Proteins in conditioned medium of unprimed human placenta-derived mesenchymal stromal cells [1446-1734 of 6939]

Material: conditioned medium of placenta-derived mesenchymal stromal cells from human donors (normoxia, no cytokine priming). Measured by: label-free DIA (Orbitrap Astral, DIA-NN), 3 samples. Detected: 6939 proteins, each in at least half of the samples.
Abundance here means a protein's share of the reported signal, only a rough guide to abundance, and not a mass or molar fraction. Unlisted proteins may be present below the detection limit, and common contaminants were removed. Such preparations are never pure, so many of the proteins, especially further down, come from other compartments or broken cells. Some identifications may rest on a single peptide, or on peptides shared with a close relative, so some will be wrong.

1446. PFDN1 (Prefoldin subunit 1); 61 ppm
1447. EPHA2 (Ephrin type-A receptor 2); 61 ppm, annotated in: cell membrane and cell projection
1448. CHP1 (Calcineurin B homologous protein 1); 61 ppm, annotated in: nucleus and cytoplasm
1449. PRMT5 (Protein arginine N-methyltransferase 5); 61 ppm, annotated in: cytoplasm and nucleus
1450. B4GALT4 (Beta-1,4-galactosyltransferase 4); 61 ppm, annotated in: Golgi and secreted
1451. NUDT21 (Cleavage and polyadenylation specificity factor subunit 5); 61 ppm, annotated in: nucleus and cytoplasm
1452. EXTL2 (Exostosin-like 2); 61 ppm, annotated in: endoplasmic reticulum and secreted
1453. LUC7L2 (Putative RNA-binding protein Luc7-like 2); 61 ppm, annotated in: nucleus and nucleoplasm
1454. PALLD (Palladin); 61 ppm, annotated in: cytoplasm and cytoskeleton
1455. GNPDA1 (Glucosamine-6-phosphate deaminase 1); 61 ppm, annotated in: cytoplasm
1456. BLVRB (Flavin reductase (NADPH)); 61 ppm, annotated in: cytoplasm
1457. CD99 (CD99 antigen); 61 ppm, annotated in: membrane
1458. CPN1 (Carboxypeptidase N catalytic chain); 61 ppm, annotated in: secreted and extracellular space
1459. ITPR3 (Inositol 1,4,5-trisphosphate-gated calcium channel ITPR3); 61 ppm, annotated in: endoplasmic reticulum and cytoplasmic vesicle
1460. SMU1 (WD40 repeat-containing protein SMU1); 61 ppm, annotated in: cytoplasm and nucleus
1461. DNM2 (Dynamin-2); 61 ppm, annotated in: cytoplasm and cytoskeleton
1462. GRPEL1 (GrpE protein homolog 1, mitochondrial); 61 ppm, annotated in: mitochondrion
1463. MOB1A (MOB kinase activator 1A); 60 ppm
1464. MATN3 (Matrilin-3); 60 ppm, annotated in: secreted
1465. SF3B3 (Splicing factor 3B subunit 3); 60 ppm, annotated in: nucleus
1466. PRPS2 (Ribose-phosphate pyrophosphokinase 2); 60 ppm
1467. TRAPPC3 (Trafficking protein particle complex subunit 3); 60 ppm, annotated in: Golgi and endoplasmic reticulum
1468. POMGNT1 (Protein O-linked-mannose beta-1,2-N-acetylglucosaminyltransferase 1); 60 ppm, annotated in: Golgi
1469. SAP18 (Histone deacetylase complex subunit SAP18); 60 ppm, annotated in: nucleus and cytoplasm
1470. API5 (Apoptosis inhibitor 5); 60 ppm, annotated in: nucleus and cytoplasm
1471. MTHFD1 (C-1-tetrahydrofolate synthase, cytoplasmic); 60 ppm, annotated in: cytoplasm
1472. ADD1 (Alpha-adducin); 60 ppm, annotated in: cytoplasm and cytoskeleton
1473. CD276 (CD276 antigen); 60 ppm, annotated in: membrane
1474. ANXA4 (Annexin A4); 60 ppm, annotated in: zymogen granule membrane
1475. PFAS (Phosphoribosylformylglycinamidine synthase); 60 ppm, annotated in: cytoplasm
1476. KLC1 (Kinesin light chain 1); 60 ppm, annotated in: cell projection and growth cone
1477. TMOD3 (Tropomodulin-3); 60 ppm, annotated in: cytoplasm and cytoskeleton
1478. LAMB2 (Laminin subunit beta-2); 59 ppm, annotated in: secreted and extracellular space
1479. NAA10 (N-alpha-acetyltransferase 10); 59 ppm, annotated in: cytoplasm and nucleus
1480. AIMP1 (Aminoacyl tRNA synthase complex-interacting multifunctional protein 1); 59 ppm, annotated in: nucleus and cytoplasm
1481. DUT (Deoxyuridine 5'-triphosphate nucleotidohydrolase, mitochondrial); 59 ppm, annotated in: nucleus and mitochondrion
1482. CARS1 (Cysteine--tRNA ligase, cytoplasmic); 59 ppm, annotated in: cytoplasm
1483. RGMB (Repulsive guidance molecule B); 59 ppm, annotated in: cell membrane and membrane raft
1484. UCHL3 (Ubiquitin carboxyl-terminal hydrolase isozyme L3); 59 ppm, annotated in: cytoplasm
1485. MYO18A (Unconventional myosin-XVIIIa); 59 ppm, annotated in: Golgi and cytoplasm
1486. SGTA (Small glutamine-rich tetratricopeptide repeat-containing protein alpha); 59 ppm, annotated in: cytoplasm and nucleus
1487. CHPF (Chondroitin sulfate synthase 2); 58 ppm, annotated in: Golgi and cytoplasm
1488. RAB3GAP1 (Rab3 GTPase-activating protein catalytic subunit); 58 ppm, annotated in: cytoplasm and endoplasmic reticulum
1489. UBA2 (SUMO-activating enzyme subunit 2); 58 ppm, annotated in: cytoplasm and nucleus
1490. CXCL12 (Stromal cell-derived factor 1); 58 ppm, annotated in: secreted
1491. MCM3 (DNA replication licensing factor MCM3); 58 ppm, annotated in: nucleus and chromosome
1492. PSMD4 (26S proteasome non-ATPase regulatory subunit 4); 58 ppm
1493. VAPA (Vesicle-associated membrane protein-associated protein A); 58 ppm, annotated in: endoplasmic reticulum and cell membrane
1494. SMPD1 (Sphingomyelin phosphodiesterase); 58 ppm, annotated in: lysosome and lipid droplet
1495. SIPA1 (Signal-induced proliferation-associated protein 1); 58 ppm, annotated in: nucleus and cytoplasm
1496. BTF3L4 (Transcription factor BTF3 homolog 4); 58 ppm
1497. H2AZ2/H2AZ1 (Histone H2A.V); 58 ppm, annotated in: nucleus and chromosome
1498. SRSF9 (Serine/arginine-rich splicing factor 9); 58 ppm, annotated in: nucleus
1499. NAA15 (N-alpha-acetyltransferase 15, NatA auxiliary subunit); 58 ppm, annotated in: cytoplasm and nucleus
1500. PCID2 (PCI domain-containing protein 2); 57 ppm, annotated in: cytoplasm and nucleus
1501. APLP2 (Amyloid beta precursor like protein 2); 57 ppm, annotated in: cell membrane and nucleus
1502. MCFD2 (Multiple coagulation factor deficiency protein 2); 57 ppm, annotated in: endoplasmic reticulum and Golgi
1503. MT-ATP6 (ATP synthase F(0) complex subunit a); 57 ppm, annotated in: mitochondrion
1504. RAP2B (Ras-related protein Rap-2b); 57 ppm, annotated in: recycling endosome membrane
1505. ACSL4 (Long-chain-fatty-acid--CoA ligase 4); 57 ppm, annotated in: mitochondrion and peroxisome
1506. GFUS (GDP-L-fucose synthase); 57 ppm
1507. HADH (Hydroxyacyl-coenzyme A dehydrogenase, mitochondrial); 57 ppm, annotated in: mitochondrion
1508. PCDHGA12 (Protocadherin gamma-A12); 57 ppm, annotated in: cell membrane
1509. NEO1 (Neogenin); 57 ppm, annotated in: cell membrane
1510. PREP (Prolyl endopeptidase); 57 ppm, annotated in: cytoplasm
1511. CPNE3 (Copine-3); 57 ppm, annotated in: nucleus and cytoplasm
1512. SEMA3C (Semaphorin-3C); 57 ppm, annotated in: secreted
1513. TIAL1 (Nucleolysin TIAR); 56 ppm, annotated in: nucleus and cytoplasm
1514. DPY30 (Protein dpy-30 homolog); 56 ppm, annotated in: nucleus and Golgi
1515. ARMCX2 (Armadillo repeat-containing X-linked protein 2); 56 ppm, annotated in: mitochondrion
1516. RALA (Ras-related protein Ral-A); 56 ppm, annotated in: cell membrane and cleavage furrow
1517. CXCL2 (C-X-C motif chemokine 2); 56 ppm, detected in 2 of 3, annotated in: secreted
1518. ERP44 (Endoplasmic reticulum resident protein 44); 56 ppm, annotated in: endoplasmic reticulum
1519. DIS3 (Exosome complex exonuclease RRP44); 56 ppm, annotated in: cytoplasm and nucleus
1520. TOMM34 (Mitochondrial import receptor subunit TOM34); 56 ppm, annotated in: cytoplasm and mitochondrion
1521. BCCIP (BRCA2 and CDKN1A-interacting protein); 56 ppm, annotated in: nucleus and cytoplasm
1522. SNRNP70 (U1 small nuclear ribonucleoprotein 70 kDa); 56 ppm, annotated in: nucleus and nucleoplasm
1523. THOP1 (Thimet oligopeptidase); 56 ppm, annotated in: cytoplasm
1524. PAIP1 (Polyadenylate-binding protein-interacting protein 1); 56 ppm, annotated in: cytoplasm
1525. ALDH18A1 (Delta-1-pyrroline-5-carboxylate synthase); 56 ppm, annotated in: mitochondrion
1526. PPIF (Peptidyl-prolyl cis-trans isomerase F, mitochondrial); 56 ppm, annotated in: mitochondrion
1527. PPP4C (Serine/threonine-protein phosphatase 4 catalytic subunit); 55 ppm, annotated in: cytoplasm and nucleus
1528. GPC6 (Glypican-6); 55 ppm, annotated in: cell membrane and secreted
1529. CIRBP (Cold-inducible RNA-binding protein); 55 ppm, annotated in: nucleus and nucleoplasm
1530. CTNND1 (Catenin delta-1); 55 ppm, annotated in: cell junction and adherens junction
1531. IST1 (IST1 homolog); 55 ppm, annotated in: cytoplasmic vesicle and cytoplasm
1532. ENOPH1 (Enolase-phosphatase E1); 55 ppm, annotated in: cytoplasm and nucleus
1533. RNASET2 (Ribonuclease T2); 55 ppm, annotated in: secreted and lysosome
1534. GFRA1 (GDNF family receptor alpha-1); 55 ppm, annotated in: cell membrane and Golgi
1535. CDKN2A (Cyclin-dependent kinase inhibitor 2A); 55 ppm, annotated in: cytoplasm and nucleus
1536. RAB18 (Ras-related protein Rab-18); 55 ppm, annotated in: endoplasmic reticulum and Golgi
1537. ALAD (Delta-aminolevulinic acid dehydratase); 55 ppm, annotated in: cytoplasm and cytosol
1538. STMN2 (Stathmin-2); 55 ppm, annotated in: cytoplasm and perinuclear region
1539. MAMDC2 (MAM domain-containing protein 2); 54 ppm, annotated in: secreted and extracellular space
1540. MEAK7 (MTOR-associated protein MEAK7); 54 ppm, annotated in: membrane and cytoplasm
1541. UFD1 (Ubiquitin recognition factor in ER-associated degradation protein 1); 54 ppm, annotated in: nucleus and cytoplasm
1542. PNPT1 (Polyribonucleotide nucleotidyltransferase 1, mitochondrial); 54 ppm, annotated in: cytoplasm and mitochondrion
1543. SNRNP200 (U5 small nuclear ribonucleoprotein 200 kDa helicase); 54 ppm, annotated in: nucleus
1544. ETHE1 (Persulfide dioxygenase ETHE1, mitochondrial); 54 ppm, annotated in: cytoplasm and nucleus
1545. SERPINB7 (Serpin B7); 54 ppm, annotated in: cytoplasm
1546. CNPY2 (Protein canopy homolog 2); 54 ppm, annotated in: endoplasmic reticulum
1547. PTPA (Serine/threonine-protein phosphatase 2A activator); 54 ppm, annotated in: cytoplasm and nucleus
1548. VPS11 (Vacuolar protein sorting-associated protein 11 homolog); 54 ppm, annotated in: endosome and late endosome membrane
1549. RPS17 (Small ribosomal subunit protein eS17); 54 ppm, annotated in: cytoplasm and nucleus
1550. NAGLU (Alpha-N-acetylglucosaminidase); 54 ppm, annotated in: lysosome
1551. COLEC12 (Collectin-12); 54 ppm, annotated in: membrane
1552. TAX1BP3 (Tax1-binding protein 3); 54 ppm, annotated in: cytoplasm and nucleus
1553. SMARCC1 (SWI/SNF complex subunit SMARCC1); 54 ppm, annotated in: nucleus and cytoplasm
1554. PPP3R1 (Calcineurin subunit B type 1); 53 ppm, annotated in: cytoplasm and cytosol
1555. JPT1 (Jupiter microtubule associated homolog 1); 53 ppm, annotated in: nucleus and cytoplasm
1556. NPM3 (Nucleoplasmin-3); 53 ppm, annotated in: nucleus and nucleolus
1557. DPM1 (Dolichol-phosphate mannosyltransferase subunit 1); 53 ppm, annotated in: endoplasmic reticulum
1558. KPNA6 (Importin subunit alpha-7); 53 ppm
1559. NCKAP1 (Nck-associated protein 1); 53 ppm, annotated in: cell membrane and cell projection
1560. IDH2 (Isocitrate dehydrogenase [NADP], mitochondrial); 53 ppm, annotated in: mitochondrion
1561. PDLIM4 (PDZ and LIM domain protein 4); 53 ppm, annotated in: cytoplasm and cytoskeleton
1562. PPIC (Peptidyl-prolyl cis-trans isomerase C); 53 ppm, annotated in: cytoplasm
1563. AKT1 (RAC-alpha serine/threonine-protein kinase); 53 ppm, annotated in: cytoplasm and nucleus
1564. TSPAN4 (Tetraspanin-4); 53 ppm, annotated in: cell membrane
1565. NOMO2 (BOS complex subunit NOMO2); 53 ppm, annotated in: endoplasmic reticulum
1566. NT5C2 (Cytosolic purine 5'-nucleotidase); 53 ppm, annotated in: cytoplasm and cytosol
1567. ADSS2 (Adenylosuccinate synthetase isozyme 2); 53 ppm, annotated in: cytoplasm and mitochondrion
1568. MTMR3 (Phosphatidylinositol-3,5-bisphosphate 3-phosphatase MTMR3); 53 ppm, detected in 2 of 3, annotated in: cytoplasm and cytosol
1569. SF3B4 (Splicing factor 3B subunit 4); 53 ppm, annotated in: nucleus
1570. ERI3 (ERI1 exoribonuclease 3); 53 ppm
1571. PPP2R5D (Serine/threonine-protein phosphatase 2A 56 kDa regulatory subunit delta isoform); 53 ppm, annotated in: cytoplasm and nucleus
1572. RAB3B (Ras-related protein Rab-3B); 52 ppm, annotated in: cell membrane and Golgi
1573. SNRPA (U1 small nuclear ribonucleoprotein A); 52 ppm, annotated in: nucleus
1574. PTPN1 (Tyrosine-protein phosphatase non-receptor type 1); 52 ppm, annotated in: endoplasmic reticulum
1575. NENF (Neudesin); 52 ppm, annotated in: secreted and extracellular space
1576. UBA6 (Ubiquitin-like modifier-activating enzyme 6); 52 ppm
1577. BPNT2 (Golgi-resident adenosine 3',5'-bisphosphate 3'-phosphatase); 52 ppm, annotated in: Golgi
1578. GET3 (ATPase GET3); 52 ppm, annotated in: cytoplasm and endoplasmic reticulum
1579. TARDBP (TAR DNA-binding protein 43); 52 ppm, annotated in: nucleus and cytoplasm
1580. PACSIN2 (Protein kinase C and casein kinase substrate in neurons protein 2); 52 ppm, annotated in: cytoplasm and cytoskeleton
1581. USP7 (Ubiquitin carboxyl-terminal hydrolase 7); 52 ppm, annotated in: nucleus and cytoplasm
1582. TMX1 (Thioredoxin-related transmembrane protein 1); 52 ppm, annotated in: endoplasmic reticulum and mitochondrion
1583. EIF2A (Eukaryotic translation initiation factor 2A); 52 ppm
1584. ATP5ME (ATP synthase F(0) complex subunit e, mitochondrial); 52 ppm, annotated in: mitochondrion
1585. PUF60 (Poly(U)-binding-splicing factor PUF60); 52 ppm, annotated in: nucleus
1586. NRBP1 (Nuclear receptor-binding protein); 52 ppm, annotated in: cytoplasm and cell cortex
1587. ICAM1 (Intercellular adhesion molecule 1); 52 ppm, annotated in: membrane
1588. DPYD (Dihydropyrimidine dehydrogenase [NADP(+)]); 52 ppm, annotated in: cytoplasm
1589. UPF1 (Regulator of nonsense transcripts 1); 51 ppm, annotated in: cytoplasm and p-body
1590. PES1 (Pescadillo homolog); 51 ppm, annotated in: nucleus and nucleolus
1591. PRAF2 (PRA1 family protein 2); 51 ppm, annotated in: endosome membrane
1592. LARS2 (Leucine--tRNA ligase, mitochondrial); 51 ppm, annotated in: mitochondrion
1593. MGAT1 (Alpha-1,3-mannosyl-glycoprotein 2-beta-N-acetylglucosaminyltransferase); 51 ppm, annotated in: Golgi and cytoplasm
1594. EPS15 (Epidermal growth factor receptor substrate 15); 51 ppm, annotated in: cytoplasm and cell membrane
1595. PIN1 (Peptidyl-prolyl cis-trans isomerase NIMA-interacting 1); 51 ppm, annotated in: nucleus and cytoplasm
1596. RAP1GDS1 (Rap1 GTPase-GDP dissociation stimulator 1); 51 ppm, annotated in: cytoplasm and cytosol
1597. TPBG (Trophoblast glycoprotein); 51 ppm, annotated in: cell membrane
1598. PDCD6 (Programmed cell death protein 6); 51 ppm, annotated in: endoplasmic reticulum and cytoplasmic vesicle
1599. EGFR (Epidermal growth factor receptor); 51 ppm, annotated in: cell membrane and endoplasmic reticulum
1600. TECR (Very-long-chain enoyl-CoA reductase); 51 ppm, annotated in: endoplasmic reticulum
1601. LOXL1 (Lysyl oxidase homolog 1); 51 ppm, annotated in: secreted and extracellular space
1602. FRZB (Secreted frizzled-related protein 3); 51 ppm, annotated in: secreted
1603. PRG4 (Proteoglycan 4); 51 ppm, annotated in: secreted
1604. ACAA2 (3-ketoacyl-CoA thiolase, mitochondrial); 51 ppm, annotated in: mitochondrion
1605. PLAA (Phospholipase A-2-activating protein); 51 ppm, annotated in: nucleus and cytoplasm
1606. USP47 (Ubiquitin carboxyl-terminal hydrolase 47); 50 ppm, annotated in: cytoplasm
1607. TMED7 (Transmembrane emp24 domain-containing protein 7); 50 ppm, annotated in: endoplasmic reticulum and Golgi
1608. SERPINB8 (Serpin B8); 50 ppm, annotated in: cytoplasm
1609. SH3GL1 (Endophilin-A2); 50 ppm, annotated in: cytoplasm and early endosome membrane
1610. COMT (Catechol O-methyltransferase); 50 ppm, annotated in: cytoplasm and cell membrane
1611. ARL6IP5 (PRA1 family protein 3); 50 ppm, annotated in: endoplasmic reticulum and cell membrane
1612. RAB3GAP2 (Rab3 GTPase-activating protein non-catalytic subunit); 50 ppm, annotated in: cytoplasm and endoplasmic reticulum
1613. PRKAR2A (cAMP-dependent protein kinase type II-alpha regulatory subunit); 50 ppm, annotated in: cytoplasm and cell membrane
1614. PPME1 (Protein phosphatase methylesterase 1); 50 ppm
1615. RELL1 (RELT-like protein 1); 50 ppm, annotated in: cell membrane
1616. NPR2 (Atrial natriuretic peptide receptor 2); 50 ppm, annotated in: cell membrane
1617. SAE1 (SUMO-activating enzyme subunit 1); 50 ppm, annotated in: nucleus
1618. PTPN11 (Tyrosine-protein phosphatase non-receptor type 11); 50 ppm, annotated in: cytoplasm and nucleus
1619. COLEC10 (Collectin-10); 50 ppm, annotated in: secreted and Golgi
1620. LSM3 (U6 snRNA-associated Sm-like protein LSm3); 50 ppm, annotated in: nucleus
1621. DDAH2 (Putative hydrolase DDAH2); 50 ppm, annotated in: cytoplasm and mitochondrion
1622. RNASE4 (Ribonuclease 4); 50 ppm, annotated in: secreted
1623. CTBS (Di-N-acetylchitobiase); 50 ppm, annotated in: lysosome
1624. EDC4 (Enhancer of mRNA-decapping protein 4); 50 ppm, annotated in: cytoplasm and p-body
1625. ANXA3 (Annexin A3); 50 ppm
1626. DNMT1 (DNA (cytosine-5)-methyltransferase 1); 49 ppm, annotated in: nucleus
1627. EIF4G2 (Eukaryotic translation initiation factor 4 gamma 2); 49 ppm
1628. ANKFY1 (Rabankyrin-5); 49 ppm, annotated in: cytoplasm and endosome membrane
1629. ALDH7A1 (Alpha-aminoadipic semialdehyde dehydrogenase); 49 ppm, annotated in: cytoplasm and cytosol
1630. YRDC (Threonylcarbamoyl-AMP synthase); 49 ppm, detected in 2 of 3, annotated in: cytoplasm and mitochondrion
1631. ME2 (NAD-dependent malic enzyme, mitochondrial); 49 ppm, annotated in: mitochondrion
1632. HMOX2 (Heme oxygenase 2); 49 ppm, annotated in: microsome membrane and endoplasmic reticulum
1633. NUP93 (Nuclear pore complex protein Nup93); 49 ppm, annotated in: nucleus and nuclear pore complex
1634. COMMD3 (COMM domain-containing protein 3); 49 ppm, annotated in: cytoplasm and nucleus
1635. RECQL (ATP-dependent DNA helicase Q1); 49 ppm, annotated in: nucleus
1636. COX4I1 (Cytochrome c oxidase subunit 4 isoform 1, mitochondrial); 49 ppm, annotated in: mitochondrion
1637. PARVB (Beta-parvin); 49 ppm, annotated in: cell junction and focal adhesion
1638. GPX1 (Glutathione peroxidase 1); 49 ppm, annotated in: cytoplasm and mitochondrion
1639. MTCH2 (Mitochondrial carrier homolog 2); 48 ppm, annotated in: mitochondrion
1640. IRS2 (Insulin receptor substrate 2); 48 ppm, annotated in: cytoplasm and cytosol
1641. ECE1 (Endothelin-converting enzyme 1); 48 ppm, annotated in: cell membrane
1642. IGF2BP3 (Insulin-like growth factor 2 mRNA-binding protein 3); 48 ppm, annotated in: nucleus and cytoplasm
1643. PROS1 (Vitamin K-dependent protein S); 48 ppm, annotated in: secreted
1644. CRKL (Crk-like protein); 48 ppm
1645. UBE2V2 (Ubiquitin-conjugating enzyme E2 variant 2); 48 ppm
1646. CHGA (Chromogranin-A); 48 ppm, detected in 2 of 3, annotated in: secreted and cytoplasmic vesicle
1647. DNAJC10 (DnaJ homolog subfamily C member 10); 48 ppm, annotated in: endoplasmic reticulum
1648. LYN (Tyrosine-protein kinase Lyn); 48 ppm, annotated in: cell membrane and nucleus
1649. FLII (Protein flightless-1 homolog); 48 ppm, annotated in: nucleus and cytoplasm
1650. DYNLRB1 (Dynein light chain roadblock-type 1); 48 ppm, annotated in: cytoplasm and cytoskeleton
1651. DDX46 (Probable ATP-dependent RNA helicase DDX46); 48 ppm, annotated in: nucleus and cajal body
1652. CCDC25 (Coiled-coil domain-containing protein 25); 48 ppm, annotated in: cell membrane and endomembrane system
1653. SNU13 (NHP2-like protein 1); 48 ppm, annotated in: nucleus and nucleolus
1654. TYMP (Thymidine phosphorylase); 48 ppm
1655. CCAR2 (Cell cycle and apoptosis regulator protein 2); 48 ppm, annotated in: nucleus and cytoplasm
1656. UFC1 (Ubiquitin-fold modifier-conjugating enzyme 1); 48 ppm
1657. PLD3 (5'-3' exonuclease PLD3); 47 ppm, annotated in: endoplasmic reticulum and lysosome
1658. AFM (Afamin); 47 ppm, annotated in: secreted
1659. SEC61A1 (Protein transport protein Sec61 subunit alpha isoform 1); 47 ppm, annotated in: endoplasmic reticulum
1660. SMC1A (Structural maintenance of chromosomes protein 1A); 47 ppm, annotated in: nucleus and chromosome
1661. PPIE (Peptidyl-prolyl cis-trans isomerase E); 47 ppm, annotated in: nucleus
1662. STXBP1 (Syntaxin-binding protein 1); 47 ppm, annotated in: cytoplasm and cytosol
1663. CLMP (CXADR-like membrane protein); 47 ppm, annotated in: cell junction and tight junction
1664. RPE (Ribulose-phosphate 3-epimerase); 47 ppm
1665. UACA (Uveal autoantigen with coiled-coil domains and ankyrin repeats); 47 ppm, annotated in: nucleus and cytoplasm
1666. RFTN1 (Raftlin); 47 ppm, annotated in: cell membrane and cytoplasm
1667. RAI14 (Ankycorbin); 47 ppm, annotated in: cytoplasm and cytoskeleton
1668. ACP1 (Low molecular weight phosphotyrosine protein phosphatase); 47 ppm, annotated in: cytoplasm
1669. CUL1 (Cullin-1); 47 ppm
1670. SUMF2 (Inactive C-alpha-formylglycine-generating enzyme 2); 47 ppm, annotated in: endoplasmic reticulum
1671. IDI1 (Isopentenyl-diphosphate Delta-isomerase 1); 47 ppm, annotated in: peroxisome
1672. SEC23IP (SEC23-interacting protein); 47 ppm, annotated in: cytoplasmic vesicle and copii-coated vesicle membrane
1673. NUDT3 (Diphosphoinositol polyphosphate phosphohydrolase 1); 47 ppm, annotated in: cytoplasm and nucleus
1674. COPS7A (COP9 signalosome complex subunit 7a); 47 ppm, annotated in: cytoplasm and nucleus
1675. ADGRE5 (Adhesion G protein-coupled receptor E5); 47 ppm, annotated in: cell membrane and secreted
1676. F13A1 (Coagulation factor XIII A chain); 47 ppm, annotated in: cytoplasm and secreted
1677. COX6C (Cytochrome c oxidase subunit 6C); 46 ppm, annotated in: mitochondrion
1678. ILKAP (Integrin-linked kinase-associated serine/threonine phosphatase 2C); 46 ppm, annotated in: cytoplasm
1679. DNM1L (Dynamin-1-like protein); 46 ppm, annotated in: cytoplasm and cytosol
1680. KLKB1 (Plasma kallikrein); 46 ppm, annotated in: secreted
1681. PTBP2 (Polypyrimidine tract-binding protein 2); 46 ppm, annotated in: nucleus
1682. PGM2L1 (Glucose 1,6-bisphosphate synthase); 46 ppm, annotated in: cytoplasm and cytosol
1683. HECTD1 (E3 ubiquitin-protein ligase HECTD1); 46 ppm
1684. GALNT1 (Polypeptide N-acetylgalactosaminyltransferase 1); 46 ppm, annotated in: Golgi and secreted
1685. SEC13 (Protein SEC13 homolog); 46 ppm, annotated in: cytoplasmic vesicle and copii-coated vesicle membrane
1686. IL1RAP (Interleukin-1 receptor accessory protein); 46 ppm, annotated in: cell membrane and secreted
1687. MVD (Diphosphomevalonate decarboxylase); 46 ppm, annotated in: cytoplasm
1688. CAVIN3 (Caveolae-associated protein 3); 46 ppm, annotated in: cytoplasm and membrane
1689. ACE (Angiotensin-converting enzyme); 46 ppm, detected in 2 of 3, annotated in: cell membrane and cytoplasm
1690. VPS28 (Vacuolar protein sorting-associated protein 28 homolog); 46 ppm, annotated in: cell membrane and late endosome membrane
1691. SF1 (Splicing factor 1); 46 ppm, annotated in: nucleus
1692. APOBEC3C (DNA dC->dU-editing enzyme APOBEC-3C); 46 ppm, annotated in: nucleus and cytoplasm
1693. FOCAD (Focadhesin); 46 ppm, annotated in: cell junction and focal adhesion
1694. AP2A2 (AP-2 complex subunit alpha-2); 46 ppm, annotated in: cell membrane and membrane
1695. TMX3 (Protein disulfide-isomerase TMX3); 46 ppm, annotated in: endoplasmic reticulum
1696. MYH10 (Myosin-10); 46 ppm, annotated in: cell projection and lamellipodium
1697. ATP6V1G1 (V-type proton ATPase subunit G 1); 46 ppm, annotated in: apical cell membrane
1698. C11orf68 (UPF0696 protein C11orf68); 46 ppm
1699. MAPK3 (Mitogen-activated protein kinase 3); 46 ppm, annotated in: cytoplasm and nucleus
1700. TCERG1 (Transcription elongation regulator 1); 46 ppm, annotated in: nucleus
1701. PPP5C (Serine/threonine-protein phosphatase 5); 45 ppm, annotated in: nucleus and cytoplasm
1702. PPCS (Phosphopantothenate--cysteine ligase); 45 ppm
1703. SRSF4 (Serine/arginine-rich splicing factor 4); 45 ppm, annotated in: nucleus
1704. TIPRL (TIP41-like protein); 45 ppm, annotated in: cytoplasm
1705. CAST (Calpastatin); 45 ppm
1706. OXSR1 (Serine/threonine-protein kinase OSR1); 45 ppm, annotated in: cytoplasm
1707. MCAM (Cell surface glycoprotein MUC18); 45 ppm, annotated in: membrane
1708. DIAPH1 (Protein diaphanous homolog 1); 45 ppm, annotated in: cell membrane and cell projection
1709. EIF2B1 (Translation initiation factor eIF2B subunit alpha); 45 ppm, annotated in: cytoplasm and cytosol
1710. CRIP2 (Cysteine-rich protein 2); 45 ppm
1711. PCDH10 (Protocadherin-10); 45 ppm, annotated in: cell membrane
1712. EIF1 (Eukaryotic translation initiation factor 1); 45 ppm, annotated in: cytoplasm
1713. SH3GLB1 (Endophilin-B1); 45 ppm, annotated in: cytoplasm and Golgi
1714. DNAJB11 (DnaJ homolog subfamily B member 11); 45 ppm, annotated in: endoplasmic reticulum
1715. ST3GAL1 (CMP-N-acetylneuraminate-beta-galactosamide-alpha-2,3-sialyltransferase 1); 45 ppm, annotated in: Golgi and secreted
1716. MGAT2 (Alpha-1,6-mannosyl-glycoprotein 2-beta-N-acetylglucosaminyltransferase); 45 ppm, annotated in: Golgi
1717. EIF1AY (Eukaryotic translation initiation factor 1A, Y-chromosomal); 45 ppm, annotated in: cytoplasm
1718. ECI1 (Enoyl-CoA delta isomerase 1, mitochondrial); 45 ppm, annotated in: mitochondrion
1719. STXBP3 (Syntaxin-binding protein 3); 45 ppm, annotated in: cytoplasm and cytosol
1720. UBA5 (Ubiquitin-like modifier-activating enzyme 5); 45 ppm, annotated in: cytoplasm and nucleus
1721. SLC44A1 (Choline transporter-like protein 1); 44 ppm, annotated in: cell membrane and mitochondrion
1722. HSD17B4 (Peroxisomal multifunctional enzyme type 2); 44 ppm, annotated in: peroxisome
1723. PLA2G4A (Cytosolic phospholipase A2); 44 ppm, annotated in: cytoplasm and Golgi
1724. UGGT2 (UDP-glucose:glycoprotein glucosyltransferase 2); 44 ppm, annotated in: endoplasmic reticulum
1725. NDRG1 (Protein NDRG1); 44 ppm, annotated in: cytoplasm and cytosol
1726. EPB41L2 (Band 4.1-like protein 2); 44 ppm, annotated in: cytoplasm and cytoskeleton
1727. COL4A6 (Collagen alpha-6(IV) chain); 44 ppm, annotated in: secreted and extracellular space
1728. TRPV2 (Transient receptor potential cation channel subfamily V member 2); 44 ppm, annotated in: cell membrane and cytoplasm
1729. NQO2 (Ribosyldihydronicotinamide dehydrogenase [quinone]); 44 ppm, annotated in: cytoplasm
1730. ERAP1 (Endoplasmic reticulum aminopeptidase 1); 44 ppm, annotated in: endoplasmic reticulum
1731. BLVRA (Biliverdin reductase A); 44 ppm, annotated in: cytoplasm and cytosol
1732. FXN (Frataxin, mitochondrial); 44 ppm, annotated in: mitochondrion and cytoplasm
1733. SELENBP1 (Methanethiol oxidase); 44 ppm, annotated in: nucleus and cytoplasm
1734. SEC61G (Protein transport protein Sec61 subunit gamma); 44 ppm, annotated in: endoplasmic reticulum